Metabolites identified in human spot urine from a resistant hypertension study by positive-mode HILIC LC-MS/MS

Spot urine was collected at a late-morning clinic visit from participants in a study of resistant hypertension, which is blood pressure that stays high despite treatment with several drugs. The samples served to validate urine screening for antihypertensive drugs, a way to check whether patients actually take their prescribed medication. Compounds were named by matching fragmentation spectra to reference libraries.

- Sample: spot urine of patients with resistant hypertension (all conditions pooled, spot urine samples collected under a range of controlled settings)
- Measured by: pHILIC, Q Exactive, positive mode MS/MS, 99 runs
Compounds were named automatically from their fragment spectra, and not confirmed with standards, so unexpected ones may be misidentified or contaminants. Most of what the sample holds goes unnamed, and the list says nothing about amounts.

- N6,N6,N6-Trimethyllysine [seen in 99 of 99 runs]
- Phenylacetylglutamine [seen in 99 of 99 runs]
- Trigonelline [seen in 99 of 99 runs]
- 2,5-Bis(acetylamino)pentanoic acid [seen in 98 of 99 runs]
- Histidine [seen in 98 of 99 runs]
- 1-Methylnicotinamide [seen in 97 of 99 runs]
- SDMA [seen in 96 of 99 runs]
- Arginine [seen in 95 of 99 runs]
- N-Acetylputrescine [seen in 95 of 99 runs]
- N6,N6-Dimethyllysine [seen in 95 of 99 runs]
- Carnitine [seen in 91 of 99 runs]
- Suberoylcarnitine [seen in 87 of 99 runs]
- N-Acetylhistidine [seen in 81 of 99 runs]
- CAR 2:0 [seen in 78 of 99 runs]
- Kynurenic acid [seen in 78 of 99 runs]
- Hypaphorine [seen in 76 of 99 runs]
- CAR 3:0;DC [seen in 73 of 99 runs]
- 4-Guanidinobutanoic acid [seen in 68 of 99 runs]
- N-Acetylcarnosine [seen in 64 of 99 runs]
- Acetylcitrulline [seen in 57 of 99 runs]
- N2,N2-Dimethylguanosine [seen in 57 of 99 runs]
- 1-Methylhistidine [seen in 47 of 99 runs]
- 1-Methyl-6-oxo-1,6-dihydropyridine-3-carboxylic acid [seen in 43 of 99 runs]
- Pantothenic acid [seen in 41 of 99 runs]
- Dihydrobiopterin [seen in 40 of 99 runs]
- N1-Acetylspermidine [seen in 37 of 99 runs]
- Threonine [seen in 33 of 99 runs]
- Phenylalanine [seen in 25 of 99 runs]
- 1-Methylinosine [seen in 24 of 99 runs]
- Carnosine [seen in 23 of 99 runs]
- 1-Methylhistamine [seen in 22 of 99 runs]
- 7-Methylguanine [seen in 22 of 99 runs]
- Anserine [seen in 22 of 99 runs]
- N6-Succinyladenosine [seen in 20 of 99 runs]
- Tyrosine [seen in 18 of 99 runs]
- 3-Pyridylacetic acid [seen in 17 of 99 runs]
- Urocanic acid [seen in 17 of 99 runs]
- Aceglutamide [seen in 16 of 99 runs]
- Benzoylcarnitine [seen in 16 of 99 runs]
- Losartan carboxylic acid [seen in 16 of 99 runs]
- Homoarginine [seen in 15 of 99 runs]
- pyroGlu-Pro [seen in 15 of 99 runs]
- Tryptophan [seen in 15 of 99 runs]
- Glycerophosphocholine [seen in 14 of 99 runs]
- Hypoxanthine [seen in 14 of 99 runs]
- Thiamine [seen in 14 of 99 runs]
- Cotinine [seen in 13 of 99 runs]
- N-Acetylglutamic acid [seen in 13 of 99 runs]
- Riboflavin [seen in 13 of 99 runs]
- N-Methyllysine [seen in 12 of 99 runs]
- Glutamine [seen in 11 of 99 runs]
- Homarine [seen in 11 of 99 runs]
- Methionine [seen in 10 of 99 runs]
- Acetaminophen sulfate [seen in 9 of 99 runs]
- Glycocyamine [seen in 9 of 99 runs]
- 3-Hydroxycotinine [seen in 8 of 99 runs]
- Bisoprolol [seen in 8 of 99 runs]
- N8-Acetylspermidine [seen in 8 of 99 runs]
- Phenylephrine 3-O-sulfate [seen in 8 of 99 runs]
- 3-Guanidinopropionic acid [seen in 7 of 99 runs]
- Cyclo(His-Pro) [seen in 6 of 99 runs]
- N-Acetylcysteine [seen in 6 of 99 runs]
- Creatine [seen in 5 of 99 runs]
- N,N'-Diacetylputrescine [seen in 5 of 99 runs]

Alongside endogenous urinary metabolites such as methylated amino acids, acylcarnitines, polyamine derivatives and nicotinamide breakdown products, the list holds drug-derived compounds including losartan carboxylic acid, bisoprolol, acetaminophen sulfate and phenylephrine sulfate. Diet and lifestyle also leave traces: trigonelline and hypaphorine come from plant foods, homarine from seafood, and cotinine and 3-hydroxycotinine from nicotine. The run counts reflect how often a spectrum matched a library entry, not how abundant a compound is, so major urinary metabolites may be missing.